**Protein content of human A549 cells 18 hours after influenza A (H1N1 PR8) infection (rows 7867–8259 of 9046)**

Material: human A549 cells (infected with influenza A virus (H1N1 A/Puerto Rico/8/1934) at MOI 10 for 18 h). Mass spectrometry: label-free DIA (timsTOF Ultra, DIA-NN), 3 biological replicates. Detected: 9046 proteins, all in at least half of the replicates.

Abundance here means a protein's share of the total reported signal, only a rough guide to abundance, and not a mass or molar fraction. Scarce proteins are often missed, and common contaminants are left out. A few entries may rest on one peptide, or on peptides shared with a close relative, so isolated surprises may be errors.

LTBR (Tumor necrosis factor receptor superfamily member 3) [4.6 ppm]
TRIM41 (E3 ubiquitin-protein ligase TRIM41) [4.6 ppm]
CIZ1 (Cip1-interacting zinc finger protein) [4.6 ppm]
ENOX2 (Ecto-NOX disulfide-thiol exchanger 2) [4.6 ppm]
ODF2 (Outer dense fiber protein 2) [4.6 ppm]
SLC35B1 (Solute carrier family 35 member B1) [4.5 ppm]
TMEM260 (Protein O-mannosyl-transferase TMEM260) [4.5 ppm]
VWA5A (von Willebrand factor A domain-containing protein 5A) [4.5 ppm]
CCNQ (Cyclin-Q) [4.5 ppm]
ANKRD12 (Ankyrin repeat domain-containing protein 12) [4.5 ppm]
PDCD2 (Programmed cell death protein 2) [4.5 ppm]
XBP1 (X-box-binding protein 1) [4.5 ppm]
CCL2 (C-C motif chemokine 2) [4.5 ppm]
ARHGAP24 (Rho GTPase-activating protein 24) [4.5 ppm]
C8orf76 (Uncharacterized protein C8orf76) [4.5 ppm]
ARMC5 (Armadillo repeat-containing protein 5) [4.5 ppm]
ZBED6 (Zinc finger BED domain-containing protein 6) [4.5 ppm]
ZBTB33 (Transcriptional regulator Kaiso) [4.5 ppm]
SREBF2 (Sterol regulatory element-binding protein 2) [4.5 ppm]
NECTIN3 (Nectin-3) [4.5 ppm]
NCBP2AS2 (Protein NCBP2AS2) [4.5 ppm]
GASK1B (Golgi-associated kinase 1B) [4.5 ppm]
NR1D1 (Nuclear receptor subfamily 1 group D member 1) [4.5 ppm]
SH3BP5 (SH3 domain-binding protein 5) [4.5 ppm]
ANKRD20A12P (Putative ankyrin repeat domain-containing protein 20A12 pseudogene) [4.5 ppm]
SEC61G (Protein transport protein Sec61 subunit gamma) [4.5 ppm]
CGNL1 (Cingulin-like protein 1) [4.5 ppm]
SFMBT2 (Scm-like with four MBT domains protein 2) [4.5 ppm]
TAF11 (Transcription initiation factor TFIID subunit 11) [4.5 ppm]
CCNB2 (G2/mitotic-specific cyclin-B2) [4.5 ppm]
ASB1 (Ankyrin repeat and SOCS box protein 1) [4.5 ppm]
GBP3 (Guanylate-binding protein 3) [4.5 ppm]
TINF2 (TERF1-interacting nuclear factor 2) [4.5 ppm]
NR1D2 (Nuclear receptor subfamily 1 group D member 2) [4.5 ppm]
TMEM62 (Transmembrane protein 62) [4.5 ppm]
MIS18BP1 (Mis18-binding protein 1) [4.5 ppm]
RAB40C (Ras-related protein Rab-40C) [4.5 ppm]
AHDC1 (Transcription factor Gibbin) [4.5 ppm]
TMEM268 (Transmembrane protein 268) [4.5 ppm]
CFB (Complement factor B) [4.5 ppm]
TUBGCP6 (Gamma-tubulin complex component 6) [4.5 ppm]
SGSM1 (Small G protein signaling modulator 1) [4.4 ppm]
FCHSD1 (F-BAR and double SH3 domains protein 1) [4.4 ppm]
MAP3K1 (Mitogen-activated protein kinase kinase kinase 1) [4.4 ppm]
MTRF1L (Peptide chain release factor 1-like, mitochondrial) [4.4 ppm]
MAP3K3 (Mitogen-activated protein kinase kinase kinase 3) [4.4 ppm]
E2F3 (Transcription factor E2F3) [4.4 ppm]
POLI (DNA polymerase iota) [4.4 ppm]
TYSND1 (Peroxisomal leader peptide-processing protease) [4.4 ppm]
SEZ6L2 (Seizure 6-like protein 2) [4.4 ppm]
ARVCF (Splicing regulator ARVCF) [4.4 ppm]
LTO1 (Protein LTO1 homolog) [4.4 ppm]
KAT2B (Histone acetyltransferase KAT2B) [4.4 ppm]
VCPKMT (Protein N-lysine methyltransferase METTL21D) [4.4 ppm]
TRIM39 (E3 ubiquitin-protein ligase TRIM39) [4.4 ppm]
ANKRD39 (Ankyrin repeat domain-containing protein 39) [4.4 ppm]
BCHE (Cholinesterase) [4.4 ppm]
HMGXB3 (HMG domain-containing protein 3) [4.4 ppm]
EPB41L5 (Band 4.1-like protein 5) [4.4 ppm]
PRELID3B (PRELI domain containing protein 3B) [4.4 ppm]
EPS8L3 (Epidermal growth factor receptor kinase substrate 8-like protein 3) [4.4 ppm]
ST3GAL2 (CMP-N-acetylneuraminate-beta-galactosamide-alpha-2,3-sialyltransferase 2) [4.4 ppm]
NOS1AP (Carboxyl-terminal PDZ ligand of neuronal nitric oxide synthase protein) [4.4 ppm]
MAPDA (N6-Methyl-AMP deaminase) [4.4 ppm]
PWWP2B (PWWP domain-containing protein 2B) [4.4 ppm]
DDR1 (Epithelial discoidin domain-containing receptor 1) [4.4 ppm]
ZNF385A (Zinc finger protein 385A) [4.4 ppm]
ASRGL1 (Isoaspartyl peptidase/L-asparaginase) [4.4 ppm]
RAVER2 (Ribonucleoprotein PTB-binding 2) [4.4 ppm]
CLSPN (Claspin) [4.4 ppm]
SNX16 (Sorting nexin-16) [4.4 ppm]
PLD6 (Mitochondrial cardiolipin hydrolase) [4.4 ppm]
KIAA1549 (UPF0606 protein KIAA1549) [4.4 ppm]
MEX3D (RNA-binding protein MEX3D) [4.4 ppm]
PPP1R35 (Protein phosphatase 1 regulatory subunit 35) [4.3 ppm]
RHBDD1 (Rhomboid-related protein 4) [4.3 ppm]
NABP1 (SOSS complex subunit B2) [4.3 ppm]
SLC12A6 (Solute carrier family 12 member 6) [4.3 ppm]
CRCP (DNA-directed RNA polymerase III subunit RPC9) [4.3 ppm]
HNMT (Histamine N-methyltransferase) [4.3 ppm]
TNS2 (Tensin-2) [4.3 ppm]
KIAA0586 (Protein TALPID3) [4.3 ppm]
TUBG2 (Tubulin gamma-2 chain) [4.3 ppm]
DCAF10 (DDB1- and CUL4-associated factor 10) [4.3 ppm]
MMADHC (Cobalamin trafficking protein CblD) [4.3 ppm]
ZNF484 (Zinc finger protein 484) [4.3 ppm]
DUSP14 (Dual specificity protein phosphatase 14) [4.3 ppm]
PALB2 (Partner and localizer of BRCA2) [4.3 ppm]
AGR3 (Anterior gradient protein 3) [4.3 ppm]
MFSD8 (Major facilitator superfamily domain-containing protein 8) [4.3 ppm]
NR1H2 (Oxysterols receptor LXR-beta) [4.3 ppm]
SLC67A1 (Solute carrier family 67 member A1) [4.3 ppm]
WLS (Protein wntless homolog) [4.3 ppm]
SNX25 (Sorting nexin-25) [4.3 ppm]
NHSL1 (NHS-like protein 1) [4.3 ppm]
SMIM26 (Small integral membrane protein 26) [4.3 ppm]
DYNLT1 (Dynein light chain Tctex-type 1) [4.3 ppm]
TCEA2 (Transcription elongation factor A protein 2) [4.3 ppm]
SEPSECS (O-phosphoseryl-tRNA(Sec) selenium transferase) [4.3 ppm]
MEAF6 (Chromatin modification-related protein MEAF6) [4.3 ppm]
DAAM1 (Disheveled-associated activator of morphogenesis 1) [4.2 ppm]
PJA2 (E3 ubiquitin-protein ligase Praja-2) [4.2 ppm]
USP54 (Ubiquitin carboxyl-terminal hydrolase 54) [4.2 ppm]
BNIP3 (BCL2/adenovirus E1B 19 kDa protein-interacting protein 3) [4.2 ppm]
SIK3 (Serine/threonine-protein kinase SIK3) [4.2 ppm]
ADCY6 (Adenylate cyclase type 6) [4.2 ppm]
ACTB (Actin, cytoplasmic 1) [4.2 ppm]
FOXRED2 (FAD-dependent oxidoreductase domain-containing protein 2) [4.2 ppm]
NAB1 (NGFI-A-binding protein 1) [4.2 ppm]
YOD1 (Ubiquitin thioesterase OTU1) [4.2 ppm]
CENPN (Centromere protein N) [4.2 ppm]
ZCCHC7 (Zinc finger CCHC domain-containing protein 7) [4.2 ppm]
MPV17 (Mitochondrial inner membrane protein Mpv17) [4.2 ppm]
SZT2 (KICSTOR complex protein SZT2) [4.2 ppm]
RAB5IF (GEL complex subunit OPTI) [4.2 ppm]
KALRN (Kalirin) [4.2 ppm]
PLEKHA8 (Pleckstrin homology domain-containing family A member 8) [4.2 ppm]
ZNF174 (Zinc finger protein 174) [4.2 ppm]
BRF2 (Transcription factor IIIB 50 kDa subunit) [4.2 ppm]
STK32C (Serine/threonine-protein kinase 32C) [4.2 ppm]
ZNHIT1 (Zinc finger HIT domain-containing protein 1) [4.2 ppm]
BLZF1 (Golgin-45) [4.2 ppm]
BTBD10 (BTB/POZ domain-containing protein 10) [4.2 ppm]
ZNF624 (Zinc finger protein 624) [4.2 ppm]
NEK8 (Serine/threonine-protein kinase Nek8) [4.2 ppm]
KPTN (KICSTOR complex protein kaptin) [4.2 ppm]
ARHGEF5 (Rho guanine nucleotide exchange factor 5) [4.2 ppm]
EME1 (Structure-specific endonuclease subunit EME1) [4.2 ppm]
MLLT10 (Protein AF-10) [4.2 ppm]
CFAP97 (Cilia- and flagella-associated protein 97) [4.2 ppm]
STXBP6 (Syntaxin-binding protein 6) [4.2 ppm]
TMOD1 (Tropomodulin-1) [4.2 ppm]
AMN1 (Protein AMN1 homolog) [4.2 ppm]
IL4I1 (L-amino-acid oxidase) [4.2 ppm]
OSBPL6 (Oxysterol-binding protein-related protein 6) [4.2 ppm]
CSGALNACT2 (Chondroitin sulfate N-acetylgalactosaminyltransferase 2) [4.2 ppm]
GGT7 (Glutathione hydrolase 7) [4.2 ppm]
FRMD3 (FERM domain-containing protein 3) [4.2 ppm]
ARL14EP (ARL14 effector protein) [4.1 ppm]
ULK1 (Serine/threonine-protein kinase ULK1) [4.1 ppm]
TSPAN7 (Tetraspanin-7) [4.1 ppm]
MFGE8 (Lactadherin) [4.1 ppm]
ABITRAM (Protein Abitram) [4.1 ppm]
KCTD5 (BTB/POZ domain-containing protein KCTD5) [4.1 ppm]
SMIM1 (Small integral membrane protein 1) [4.1 ppm]
UGT1A6 (UDP-glucuronosyltransferase 1A6) [4.1 ppm]
ZNF672 (Zinc finger protein 672) [4.1 ppm]
BRCA2 (Breast cancer type 2 susceptibility protein) [4.1 ppm]
ATP13A3 (Polyamine-transporting ATPase 13A3) [4.1 ppm]
STK17B (Serine/threonine-protein kinase 17B) [4.1 ppm]
DMAC2 (Distal membrane-arm assembly complex protein 2) [4.1 ppm]
CERCAM (Inactive glycosyltransferase 25 family member 3) [4.1 ppm]
ZNF740 (Zinc finger protein 740) [4.1 ppm]
RXYLT1 (Ribitol-5-phosphate xylosyltransferase 1) [4.1 ppm]
IL1RAP (Interleukin-1 receptor accessory protein) [4.1 ppm]
FAM185A (Protein FAM185A) [4.1 ppm]
PGGHG (Protein-glucosylgalactosylhydroxylysine glucosidase) [4.1 ppm]
ARHGAP23 (Rho GTPase-activating protein 23) [4.1 ppm]
KDM6B (Lysine-specific demethylase 6B) [4.1 ppm]
RASSF1 (Ras association domain-containing protein 1) [4.1 ppm]
PLPP5 (Phospholipid phosphatase 5) [4.1 ppm]
FZD7 (Frizzled-7) [4.1 ppm]
MFSD5 (Molybdate-anion transporter) [4.1 ppm]
PLCD4 (1-phosphatidylinositol 4,5-bisphosphate phosphodiesterase delta-4) [4.1 ppm]
ST7 (Suppressor of tumorigenicity 7 protein) [4.1 ppm]
NGEF (Ephexin-1) [4.1 ppm]
SESN3 (Sestrin-3) [4.1 ppm]
KBTBD11 (Kelch repeat and BTB domain-containing protein 11) [4.1 ppm]
ATP6V1G2 (V-type proton ATPase subunit G 2) [4.1 ppm]
OSMR (Oncostatin-M-specific receptor subunit beta) [4.1 ppm]
CEP78 (Centrosomal protein of 78 kDa) [4.1 ppm]
SSBP3 (Single-stranded DNA-binding protein 3) [4.1 ppm]
CENPU (Centromere protein U) [4 ppm]
RBPMS2 (RNA-binding protein with multiple splicing 2) [4 ppm]
ZMAT5 (Zinc finger matrin-type protein 5) [4 ppm]
MED9 (Mediator of RNA polymerase II transcription subunit 9) [4 ppm]
FRRS1 (Ferric-chelate reductase 1) [4 ppm]
ZER1 (Protein zer-1 homolog) [4 ppm]
ACY3 (N-acyl-aromatic-L-amino acid amidohydrolase (carboxylate-forming)) [4 ppm]
PXMP2 (Peroxisomal membrane protein 2) [4 ppm]
BBS10 (BBSome complex assembly protein BBS10) [4 ppm]
ESCO1 (N-acetyltransferase ESCO1) [4 ppm]
GYG2 (Glycogenin-2) [4 ppm]
DUSP11 (RNA/RNP complex-1-interacting phosphatase) [4 ppm]
ITM2C (Integral membrane protein 2C) [4 ppm]
CES2 (Cocaine esterase) [4 ppm]
CCDC73 (Coiled-coil domain-containing protein 73) [4 ppm]
DIPK1B (Divergent protein kinase domain 1B) [4 ppm]
LIPE (Hormone-sensitive lipase) [4 ppm]
PXDN (Peroxidasin homolog) [4 ppm]
PAFAH1B2 (Platelet-activating factor acetylhydrolase IB subunit alpha2) [4 ppm]
C2CD3 (C2 domain-containing protein 3) [4 ppm]
GUCD1 (Protein GUCD1) [4 ppm]
ITM2B (Integral membrane protein 2B) [4 ppm]
RANBP17 (Ran-binding protein 17) [4 ppm]
SOX2 (Transcription factor SOX-2) [4 ppm]
GCNT1 (Beta-1,3-galactosyl-O-glycosyl-glycoprotein beta-1,6-N-acetylglucosaminyltransferase) [4 ppm]
FANCL (E3 ubiquitin-protein ligase FANCL) [4 ppm]
CASP8AP2 (CASP8-associated protein 2) [4 ppm]
SLC29A3 (Equilibrative nucleoside transporter 3) [4 ppm]
SPHK2 (Sphingosine kinase 2) [4 ppm]
RNF11 (RING finger protein 11) [4 ppm]
SNAPC3 (snRNA-activating protein complex subunit 3) [4 ppm]
FOXM1 (Forkhead box protein M1) [4 ppm]
RND1 (Rho-related GTP-binding protein Rho6) [4 ppm]
COL12A1 (Collagen alpha-1(XII) chain) [4 ppm]
GBP7 (Guanylate-binding protein 7) [4 ppm]
PHACTR2 (Phosphatase and actin regulator 2) [4 ppm]
FANCB (Fanconi anemia group B protein) [4 ppm]
IP6K2 (Inositol hexakisphosphate kinase 2) [4 ppm]
STX1A (Syntaxin-1A) [4 ppm]
TAF3 (Transcription initiation factor TFIID subunit 3) [4 ppm]
CDK10 (Cyclin-dependent kinase 10) [4 ppm]
TOGARAM1 (TOG array regulator of axonemal microtubules protein 1) [4 ppm]
FAM161A (Protein FAM161A) [4 ppm]
ETV4 (ETS translocation variant 4) [3.9 ppm]
FGFR1 (Fibroblast growth factor receptor 1) [3.9 ppm]
STARD13 (StAR-related lipid transfer protein 13) [3.9 ppm]
OPHN1 (Oligophrenin-1) [3.9 ppm]
ZSWIM7 (Zinc finger SWIM domain-containing protein 7) [3.9 ppm]
ZNF131 (Zinc finger protein 131) [3.9 ppm]
PLEK2 (Pleckstrin-2) [3.9 ppm]
LSM10 (U7 snRNA-associated Sm-like protein LSm10) [3.9 ppm]
C1orf74 (UPF0739 protein C1orf74) [3.9 ppm]
HEG1 (Protein HEG homolog 1) [3.9 ppm]
SIVA1 (Apoptosis regulatory protein Siva) [3.9 ppm]
SH2D4B (SH2 domain-containing protein 4B) [3.9 ppm]
IPMK (Inositol polyphosphate multikinase) [3.9 ppm]
UBE2J2 (Ubiquitin-conjugating enzyme E2 J2) [3.9 ppm]
SPICE1 (Spindle and centriole-associated protein 1) [3.9 ppm]
UBE2Q2 (Ubiquitin-conjugating enzyme E2 Q2) [3.9 ppm]
CSPP1 (Centrosome and spindle pole-associated protein 1) [3.9 ppm]
UQCC4 (Ubiquinol-cytochrome c reductase complex assembly factor 4) [3.9 ppm]
PLCB1 (1-phosphatidylinositol 4,5-bisphosphate phosphodiesterase beta-1) [3.9 ppm]
FZD6 (Frizzled-6) [3.9 ppm]
PPP1R13B (Apoptosis-stimulating of p53 protein 1) [3.9 ppm]
INCENP (Inner centromere protein) [3.9 ppm]
SIPA1L2 (Signal-induced proliferation-associated 1-like protein 2) [3.9 ppm]
HNF1A (Hepatocyte nuclear factor 1-alpha) [3.9 ppm]
CTSF (Cathepsin F) [3.9 ppm]
PPM1D (Protein phosphatase 1D) [3.9 ppm]
ERAP2 (Endoplasmic reticulum aminopeptidase 2) [3.9 ppm]
NATD1 (Protein NATD1) [3.9 ppm]
CACNB3 (Voltage-dependent L-type calcium channel subunit beta-3) [3.9 ppm]
PPFIA3 (Liprin-alpha-3) [3.9 ppm]
SIX4 (Homeobox protein SIX4) [3.9 ppm]
AP5B1 (AP-5 complex subunit beta-1) [3.8 ppm]
RFWD3 (E3 ubiquitin-protein ligase RFWD3) [3.8 ppm]
EIF4E3 (Eukaryotic translation initiation factor 4E type 3) [3.8 ppm]
CCDC167 (Coiled-coil domain-containing protein 167) [3.8 ppm]
NEO1 (Neogenin) [3.8 ppm]
KCTD6 (BTB/POZ domain-containing protein KCTD6) [3.8 ppm]
PMEPA1 (Protein TMEPAI) [3.8 ppm]
UBN2 (Ubinuclein-2) [3.8 ppm]
SH2D3A (SH2 domain-containing protein 3A) [3.8 ppm]
MAGED4 (Melanoma-associated antigen D4) [3.8 ppm]
NIPA1 (Magnesium transporter NIPA1) [3.8 ppm]
BAIAP2L2 (BAR/IMD domain-containing adapter protein 2-like 2) [3.8 ppm]
SKP2 (S-phase kinase-associated protein 2) [3.8 ppm]
SELENOK (Selenoprotein K) [3.8 ppm]
NOTCH2 (Neurogenic locus notch homolog protein 2) [3.8 ppm]
TCHH (Trichohyalin) [3.8 ppm]
FAM222B (Protein FAM222B) [3.8 ppm]
SEMA3C (Semaphorin-3C) [3.8 ppm]
SLFN13 (Schlafen family member 13) [3.8 ppm]
TSPYL4 (Testis-specific Y-encoded-like protein 4) [3.8 ppm]
CNTLN (Centlein) [3.8 ppm]
TBCCD1 (TBCC domain-containing protein 1) [3.8 ppm]
FBH1 (F-box DNA helicase 1) [3.8 ppm]
CST1 (Cystatin-SN) [3.8 ppm]
LBH (Protein LBH) [3.8 ppm]
POC1B (POC1 centriolar protein homolog B) [3.8 ppm]
TMEM177 (Transmembrane protein 177) [3.8 ppm]
BRPF3 (Bromodomain and PHD finger-containing protein 3) [3.8 ppm]
RGL3 (Ral guanine nucleotide dissociation stimulator-like 3) [3.8 ppm]
ZNF410 (Zinc finger protein 410) [3.8 ppm]
DNAJC24 (DnaJ homolog subfamily C member 24) [3.8 ppm]
NPHP3 (Nephrocystin-3) [3.8 ppm]
MARK1 (Serine/threonine-protein kinase MARK1) [3.8 ppm]
COQ4 (Ubiquinone biosynthesis protein COQ4 homolog, mitochondrial) [3.8 ppm]
SP9 (Transcription factor Sp9) [3.8 ppm]
USP12 (Ubiquitin carboxyl-terminal hydrolase 12) [3.8 ppm]
CNOT6L (CCR4-NOT transcription complex subunit 6-like) [3.8 ppm]
UMAD1 (UBAP1-MVB12-associated (UMA)-domain containing protein 1) [3.8 ppm]
AKR1B15 (Aldo-keto reductase family 1 member B15) [3.8 ppm]
ZNF267 (Zinc finger protein 267) [3.8 ppm]
TCF3 (Transcription factor E2-alpha) [3.8 ppm]
ANKH (Mineralization regulator ANKH) [3.8 ppm]
LDB1 (LIM domain-binding protein 1) [3.7 ppm]
GPC1 (Glypican-1) [3.7 ppm]
RGS3 (Regulator of G-protein signaling 3) [3.7 ppm]
CLN8 (Protein CLN8) [3.7 ppm]
ZNF646 (Zinc finger protein 646) [3.7 ppm]
SERPINI1 (Neuroserpin) [3.7 ppm]
SLC16A7 (Monocarboxylate transporter 2) [3.7 ppm]
LRP5 (Low-density lipoprotein receptor-related protein 5) [3.7 ppm]
USP43 (Ubiquitin carboxyl-terminal hydrolase 43) [3.7 ppm]
CLEC16A (Protein CLEC16A) [3.7 ppm]
FMO5 (Flavin-containing monooxygenase 5) [3.7 ppm]
AGPAT4 (1-acyl-sn-glycerol-3-phosphate acyltransferase delta) [3.7 ppm]
ASXL1 (Polycomb group protein ASXL1) [3.7 ppm]
CBLL1 (E3 ubiquitin-protein ligase Hakai) [3.7 ppm]
CCN3 (CCN family member 3) [3.7 ppm]
TUSC1 (Tumor suppressor candidate gene 1 protein) [3.7 ppm]
CSRNP1 (Cysteine/serine-rich nuclear protein 1) [3.7 ppm]
ZSCAN29 (Zinc finger and SCAN domain-containing protein 29) [3.7 ppm]
TNFSF9 (Tumor necrosis factor ligand superfamily member 9) [3.7 ppm]
CRIM1 (Cysteine-rich motor neuron 1 protein) [3.7 ppm]
SUPT4H1 (Transcription elongation factor SPT4) [3.7 ppm]
ARMCX5 (Armadillo repeat-containing X-linked protein 5) [3.7 ppm]
KLHDC2 (Kelch domain-containing protein 2) [3.7 ppm]
ATP7B (Copper-transporting ATPase 2) [3.7 ppm]
ZC3H6 (Zinc finger CCCH domain-containing protein 6) [3.7 ppm]
MAP3K11 (Mitogen-activated protein kinase kinase kinase 11) [3.7 ppm]
SLC25A14 (Brain mitochondrial carrier protein 1) [3.7 ppm]
MBTD1 (MBT domain-containing protein 1) [3.7 ppm]
PLEKHH2 (Pleckstrin homology domain-containing family H member 2) [3.7 ppm]
DDX12P (Putative ATP-dependent DNA helicase DDX12) [3.7 ppm]
FBXO44 (F-box only protein 44) [3.7 ppm]
DYRK2 (Dual specificity tyrosine-phosphorylation-regulated kinase 2) [3.7 ppm]
PDP2 ([Pyruvate dehydrogenase [acetyl-transferring]]-phosphatase 2, mitochondrial) [3.7 ppm]
CTNNA2 (Catenin alpha-2) [3.7 ppm]
KBTBD7 (Kelch repeat and BTB domain-containing protein 7) [3.7 ppm]
TWSG1 (Twisted gastrulation protein homolog 1) [3.7 ppm]
TECPR1 (Tectonin beta-propeller repeat-containing protein 1) [3.7 ppm]
ING2 (Inhibitor of growth protein 2) [3.7 ppm]
CEP128 (Centrosomal protein of 128 kDa) [3.7 ppm]
VWA5B2 (von Willebrand factor A domain-containing protein 5B2) [3.6 ppm]
ZFYVE9 (Zinc finger FYVE domain-containing protein 9) [3.6 ppm]
MIDN (Midnolin) [3.6 ppm]
SYTL5 (Synaptotagmin-like protein 5) [3.6 ppm]
TPK1 (Thiamine pyrophosphokinase 1) [3.6 ppm]
C1orf50 (Uncharacterized protein C1orf50) [3.6 ppm]
DCAF12 (DDB1- and CUL4-associated factor 12) [3.6 ppm]
AXIN1 (Axin-1) [3.6 ppm]
CEP162 (Centrosomal protein of 162 kDa) [3.6 ppm]
MACIR (Macrophage immunometabolism regulator) [3.6 ppm]
LYSMD3 (LysM and putative peptidoglycan-binding domain-containing protein 3) [3.6 ppm]
PPIP5K1 (Inositol hexakisphosphate and diphosphoinositol-pentakisphosphate kinase 1) [3.6 ppm]
ZFP90 (Zinc finger protein 90 homolog) [3.6 ppm]
LIAS (Lipoyl synthase, mitochondrial) [3.6 ppm]
TIA1 (Cytotoxic granule associated RNA binding protein TIA1) [3.6 ppm]
RCN3 (Reticulocalbin-3) [3.6 ppm]
ASAP3 (Arf-GAP with SH3 domain, ANK repeat and PH domain-containing protein 3) [3.6 ppm]
DNA2 (DNA replication ATP-dependent helicase/nuclease DNA2) [3.6 ppm]
UBE2D1 (Ubiquitin-conjugating enzyme E2 D1) [3.6 ppm]
RESF1 (Retroelement silencing factor 1) [3.6 ppm]
NXPE3 (NXPE family member 3) [3.6 ppm]
C1orf159 (Uncharacterized protein C1orf159) [3.6 ppm]
EPHA4 (Ephrin type-A receptor 4) [3.6 ppm]
SLC44A2 (Choline transporter-like protein 2) [3.6 ppm]
PKN3 (Serine/threonine-protein kinase N3) [3.6 ppm]
ALX1 (ALX homeobox protein 1) [3.6 ppm]
SYT13 (Synaptotagmin-13) [3.6 ppm]
THSD7A (Thrombospondin type-1 domain-containing protein 7A) [3.6 ppm]
CCNL2 (Cyclin-L2) [3.6 ppm]
TTC9 (Tetratricopeptide repeat protein 9A) [3.6 ppm]
ACP3 (Prostatic acid phosphatase) [3.5 ppm]
HNF4A (Hepatocyte nuclear factor 4-alpha) [3.5 ppm]
SOCS3 (Suppressor of cytokine signaling 3) [3.5 ppm]
DAZAP2 (DAZ-associated protein 2) [3.5 ppm]
SCNM1 (Sodium channel modifier 1) [3.5 ppm]
IFRD1 (Interferon-related developmental regulator 1) [3.5 ppm]
SERINC3 (Serine incorporator 3) [3.5 ppm]
PPM1K (Protein phosphatase Mn(2+)-dependent 1K) [3.5 ppm]
ZBTB48 (Zinc finger and BTB domain-containing protein 48) [3.5 ppm]
FRMD5 (FERM domain-containing protein 5) [3.5 ppm]
SHQ1 (Protein SHQ1 homolog) [3.5 ppm]
ELAC1 (Zinc phosphodiesterase ELAC protein 1) [3.5 ppm]
OTULINL (Inactive ubiquitin thioesterase OTULINL) [3.5 ppm]
DMAC1 (Distal membrane-arm assembly complex protein 1) [3.5 ppm]
SIGIRR (Single Ig IL-1-related receptor) [3.5 ppm]
RNF216 (E3 ubiquitin-protein ligase RNF216) [3.5 ppm]
CENPT (Centromere protein T) [3.5 ppm]
PDLIM4 (PDZ and LIM domain protein 4) [3.5 ppm]
RASA3 (Ras GTPase-activating protein 3) [3.5 ppm]
SLC39A6 (Zinc transporter ZIP6) [3.5 ppm]
ZMAT3 (Zinc finger matrin-type protein 3) [3.5 ppm]
ZNF526 (Zinc finger protein 526) [3.5 ppm]
TENT2 (Poly(A) RNA polymerase GLD2) [3.5 ppm]
GALNT6 (Polypeptide N-acetylgalactosaminyltransferase 6) [3.5 ppm]
ZC3H10 (Zinc finger CCCH domain-containing protein 10) [3.5 ppm]
RAD54B (DNA repair and recombination protein RAD54B) [3.5 ppm]
CLIC3 (Chloride intracellular channel protein 3) [3.5 ppm]
RMI1 (RecQ-mediated genome instability protein 1) [3.5 ppm]
LIN52 (Protein lin-52 homolog) [3.5 ppm]
EURL (Protein EURL homolog) [3.5 ppm]
SDC1 (Syndecan-1) [3.5 ppm]
GMCL1 (Germ cell-less protein-like 1) [3.5 ppm]
MTRFR (Mitochondrial translation release factor in rescue) [3.5 ppm]
ABHD2 (Monoacylglycerol lipase ABHD2) [3.5 ppm]
LENG1 (Leukocyte receptor cluster member 1) [3.5 ppm]
TRAPPC14 (Trafficking protein particle complex subunit 14) [3.4 ppm]